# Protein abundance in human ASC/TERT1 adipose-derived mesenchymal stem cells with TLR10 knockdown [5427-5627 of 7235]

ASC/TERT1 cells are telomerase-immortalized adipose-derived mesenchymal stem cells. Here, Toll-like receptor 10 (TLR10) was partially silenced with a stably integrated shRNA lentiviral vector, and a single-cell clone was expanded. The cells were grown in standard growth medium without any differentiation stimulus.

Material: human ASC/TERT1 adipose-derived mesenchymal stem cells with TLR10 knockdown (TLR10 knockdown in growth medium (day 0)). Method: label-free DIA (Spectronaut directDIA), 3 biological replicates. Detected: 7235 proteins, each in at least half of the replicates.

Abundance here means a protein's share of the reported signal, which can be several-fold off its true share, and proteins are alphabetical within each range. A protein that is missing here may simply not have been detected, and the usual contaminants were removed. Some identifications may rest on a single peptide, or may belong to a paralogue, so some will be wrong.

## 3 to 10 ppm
  ATP-dependent translocase ABCB1 (ABCB1)
  Acylphosphatase-2 (ACYP2)
  Putative disintegrin and metalloproteinase domain-containing protein 5 (ADAM5)
  Arf-GAP with GTPase, ANK repeat and PH domain-containing protein 1 (AGAP1)
  Aldo-keto reductase family 1 member B15 (AKR1B15/AKR1B10)
  Retinaldehyde dehydrogenase 3 (ALDH1A3)
  Amphiphysin (AMPH)
  Anaphase-promoting complex subunit 4 (ANAPC4)
  Brefeldin A-inhibited guanine nucleotide-exchange protein 2 (ARFGEF2)
  Rho guanine nucleotide exchange factor 28 (ARHGEF28)
  AT-rich interactive domain-containing protein 5B (ARID5B)
  Autophagy-related protein 101 (ATG101)
  Autophagy-related protein 13 (ATG13)
  Autophagy-related protein 16-1 (ATG16L1)
  Autophagy-related protein 2 homolog A (ATG2A)
  Autophagy-related protein 2 homolog B (ATG2B)
  Phospholipid-transporting ATPase IH (ATP11A)
  Phospholipid-transporting ATPase IF (ATP11B)
  Beta-1,4-galactosyltransferase 7 (B4GALT7)
  Nucleosome-remodeling factor subunit BPTF (BPTF)
  Bromodomain-containing protein 3 (BRD3)
  Biotinidase (BTD)
  Uncharacterized protein C15orf39 (C15orf39)
  Complement C1r subcomponent (C1R)
  Complement C1s subcomponent (C1S)
  Calcineurin-binding protein cabin-1 (CABIN1)
  Calcium-binding and coiled-coil domain-containing protein 1 (CALCOCO1)
  Calcium-binding and coiled-coil domain-containing protein 2 (CALCOCO2)
  Caveolae-associated protein 2 (CAVIN2)
  Caveolae-associated protein 4 (CAVIN4)
  Cadherin-11 (CDH11)
  Cyclin-dependent kinase inhibitor 1 (CDKN1A)
  Cyclin-dependent kinase inhibitor 1B (CDKN1B)
  Ceramide synthase 2 (CERS2)
  Cilia- and flagella-associated protein 298 (CFAP298)
  Coiled-coil-helix-coiled-coil-helix domain-containing protein 7 (CHCHD7)
  Carbohydrate sulfotransferase 14 (CHST14)
  Cyclin-dependent kinase 2-interacting protein (CINP)
  CDGSH iron-sulfur domain-containing protein 3, mitochondrial (CISD3)
  H(+)/Cl(-) exchange transporter 6 (CLCN6)
  Metal transporter CNNM3 (CNNM3)
  Conserved oligomeric Golgi complex subunit 2 (COG2)
  Cytochrome c oxidase copper chaperone (COX17)
  Cyclic AMP-responsive element-binding protein 3-like protein 1 (CREB3L1)
  Cysteine-rich protein 1 (CRIP1)
  Ketimine reductase mu-crystallin (CRYM)
  Macrophage colony-stimulating factor 1 (CSF1)
  Probable ATP-dependent RNA helicase DDX59 (DDX59)
  Diacylglycerol kinase alpha (DGKA)
  DnaJ homolog subfamily B member 14 (DNAJB14)
  ETS-related transcription factor Elf-2 (ELF2)
  Elongator complex protein 6 (ELP6)
  Beta-enolase (ENO3)
  DNA excision repair protein ERCC-1 (ERCC1)
  F-BAR and double SH3 domains protein 2 (FCHSD2)
  Polyphosphoinositide phosphatase (FIG4)
  Forkhead box protein K2 (FOXK2)
  Extracellular matrix organizing protein FRAS1 (FRAS1)
  FERM domain-containing protein 6 (FRMD6)
  Frizzled-1 (FZD1)
  Frizzled-7 (FZD7)
  Polypeptide N-acetylgalactosaminyltransferase 5 (GALNT5)
  Guanine nucleotide-binding protein G(i) subunit alpha-1 (GNAI1)
  Dihydroxyacetone phosphate acyltransferase (GNPAT)
  Glycerophosphocholine phosphodiesterase GPCPD1 (GPCPD1)
  G protein-coupled receptor kinase 6 (GRK6)
  GTP-binding protein 10 (GTPBP10)
  Translation factor GUF1, mitochondrial (GUF1)
  PTB domain-containing engulfment adapter protein 1 (GULP1)
  HEAT repeat-containing protein 5A (HEATR5A)
  3'-5' exoribonuclease HELZ2 (HELZ2)
  Heparan-alpha-glucosaminide N-acetyltransferase (HGSNAT)
  Intercellular adhesion molecule 5 (ICAM5)
  Interferon-induced helicase C domain-containing protein 1 (IFIH1)
  Inositol polyphosphate-4-phosphatase type I A (INPP4A)
  Inositol polyphosphate-5-phosphatase A (INPP5A)
  Integrator complex subunit 1 (INTS1)
  Integrator complex subunit 8 (INTS8)
  T-cell immunomodulatory protein (ITFG1)
  Transcription factor Jun (JUN)
  Transcription factor JunB (JUNB)
  Histone acetyltransferase KAT7 (KAT7)
  Voltage-gated potassium channel subunit beta-2 (KCNAB2)
  BTB/POZ domain-containing protein KCTD21 (KCTD21)
  Uncharacterized protein KIAA0930 (KIAA0930)
  Kinesin heavy chain isoform 5A (KIF5A)
  Kinesin-associated protein 3 (KIFAP3)
  Kelch-like protein 36 (KLHL36)
  La-related protein 4 (LARP4)
  Lysocardiolipin acyltransferase 1 (LCLAT1)
  Leukocyte receptor cluster member 8 (LENG8)
  G-protein coupled receptor-associated protein LMBRD2 (LMBRD2)
  Ligand-dependent nuclear receptor-interacting factor 1 (LRIF1)
  Leucine-rich repeat-containing protein 14 (LRRC14)
  Latent-transforming growth factor beta-binding protein 1 (LTBP1)
  Mitogen-activated protein kinase kinase kinase 4 (MAP3K4)
  Muscleblind-like protein 2 (MBNL2)
  Mediator of DNA damage checkpoint protein 1 (MDC1)
  MTOR-associated protein MEAK7 (MEAK7)
  Enoyl-[acyl-carrier-protein] reductase, mitochondrial (MECR)
  Mediator of RNA polymerase II transcription subunit 10 (MED10)
  Mediator of RNA polymerase II transcription subunit 15 (MED15)
  Meteorin (METRN)
  E3 ubiquitin-protein ligase Midline-1 (MID1)
  Mitotic deacetylase-associated SANT domain protein (MIDEAS)
  MIF4G domain-containing protein (MIF4GD)
  Proliferation marker protein Ki-67 (MKI67)
  E3 ubiquitin-protein ligase makorin-1 (MKRN1)
  Methionine-R-sulfoxide reductase B3 (MSRB3)
  NADH-ubiquinone oxidoreductase chain 5 (MT-ND5)
  Maturin (MTURN)
  Multivesicular body subunit 12A (MVB12A)
  Nicotinate phosphoribosyltransferase (NAPRT)
  Protein NATD1 (NATD1)
  Nuclear receptor coactivator 3 (NCOA3)
  Nuclear receptor coactivator 4 (NCOA4)
  NADH dehydrogenase (ubiquinone) complex I, assembly factor 6 (NDUFAF6)
  Nuclear factor of activated T-cells 5 (NFAT5)
  NHL repeat-containing protein 3 (NHLRC3)
  NF-kappa-B inhibitor-interacting Ras-like protein 2 (NKIRAS2)
  Nucleolar protein 8 (NOL8)
  7-methylguanosine phosphate-specific 5'-nucleotidase (NT5C3B)
  Peptidyl-glycine alpha-amidating monooxygenase (PAM)
  Pannexin-1 (PANX1)
  Protein mono-ADP-ribosyltransferase PARP9 (PARP9)
  Peptide deformylase, mitochondrial (PDF)
  Protein PET117 homolog, mitochondrial (PET117)
  Peroxisomal ATPase PEX6 (PEX6)
  Phosphorylase b kinase regulatory subunit alpha, liver isoform (PHKA2)
  Phosphatidylinositol 4-phosphate 5-kinase type-1 gamma (PIP5K1C)
  E3 ubiquitin-protein ligase Praja-2 (PJA2)
  Pleckstrin homology domain-containing family M member 2 (PLEKHM2)
  Perilipin-4 (PLIN4)
  DNA-directed RNA polymerase III subunit RPC3 (POLR3C)
  POU domain, class 2, transcription factor 1 (POU2F1)
  Serine/threonine-protein phosphatase 2A catalytic subunit alpha isoform (PPP2CA)
  Proline-rich protein 14 (PRR14)
  PSME3-interacting protein (PSME3IP1)
  Phosphatidylinositol 3,4,5-trisphosphate 3-phosphatase and dual-specificity protein phosphatase PTEN (PTEN)
  Receptor-type tyrosine-protein phosphatase gamma (PTPRG)
  Sulfhydryl oxidase 2 (QSOX2)
  RNA guanine-N7 methyltransferase activating subunit (RAMAC)
  Rap guanine nucleotide exchange factor 6 (RAPGEF6)
  RNA-binding motif, single-stranded-interacting protein 2 (RBMS2)
  Proto-oncogene c-Rel (REL)
  Rhomboid domain-containing protein 2 (RHBDD2)
  Rho-related BTB domain-containing protein 3 (RHOBTB3)
  Ribonuclease H2 subunit C (RNASEH2C)
  Rho-related GTP-binding protein RhoE (RND3)
  Retinitis pigmentosa 9 protein (RP9)
  Ribonuclease P protein subunit p21 (RPP21)
  Pseudouridylate synthase RPUSD2 (RPUSD2)
  Remodeling and spacing factor 1 (RSF1)
  Retinoic acid receptor RXR-beta (RXRB)
  Protein SCAF11 (SCAF11)
  Secernin-3 (SCRN3)
  Succinate dehydrogenase assembly factor 2, mitochondrial (SDHAF2)
  Epimerase family protein SDR39U1 (SDR39U1)
  Histone-lysine N-methyltransferase SETD1A (SETD1A)
  SH3 domain-binding protein 2 (SH3BP2)
  Homeobox protein SIX5 (SIX5)
  Sodium/potassium/calcium exchanger 1 (SLC24A1)
  Mitochondrial ornithine transporter 1 (SLC25A15)
  Zinc transporter 7 (SLC30A7)
  Cytospin-B (SPECC1)
  SPRY domain-containing protein 7 (SPRYD7)
  Sushi repeat-containing protein SRPX2 (SRPX2)
  STARD3 N-terminal-like protein (STARD3NL)
  Syntaxin-2 (STX2)
  Synaptogyrin-2 (SYNGR2)
  Synergin gamma (SYNRG)
  Tyrosyl-DNA phosphodiesterase 1 (TDP1)
  Dimethyladenosine transferase 2, mitochondrial (TFB2M)
  Transforming growth factor beta-1 proprotein (TGFB1)
  TM2 domain-containing protein 2 (TM2D2)
  Trinucleotide repeat-containing gene 18 protein (TNRC18)
  Trafficking protein particle complex subunit 5 (TRAPPC5)
  Tetratricopeptide repeat protein 39B (TTC39B)
  Tetratricopeptide repeat protein 5 (TTC5)
  Tetratricopeptide repeat protein 7B (TTC7B)
  Gamma-tubulin complex component 4 (TUBGCP4)
  Ubiquitin-like protein 7 (UBL7)
  Ubiquinol-cytochrome-c reductase complex assembly factor 3 (UQCC3)
  Serine/threonine-protein kinase VRK2 (VRK2)
  Actin-binding protein WASF3 (WASF3)
  WASH complex subunit 2C (WASHC2C)
  WD repeat and FYVE domain-containing protein 2 (WDFY2)
  WD repeat-containing protein 7 (WDR7)
  Protein wntless homolog (WLS)
  Xylosyltransferase 2 (XYLT2)
  Protein yippee-like 5 (YPEL5)
  Threonylcarbamoyl-AMP synthase (YRDC)
  Zinc finger and BTB domain-containing protein 38 (ZBTB38)
  Zinc finger CCHC domain-containing protein 17 (ZCCHC17)
  Zinc finger E-box-binding homeobox 1 (ZEB1)
  E3 SUMO-protein ligase ZNF451 (ZNF451)
  Zinc finger protein 512 (ZNF512)
  Zinc finger protein 608 (ZNF608)
  Zinc finger protein 609 (ZNF609)
  Zinc finger protein 830 (ZNF830)
  Zinc finger HIT domain-containing protein 2 (ZNHIT2)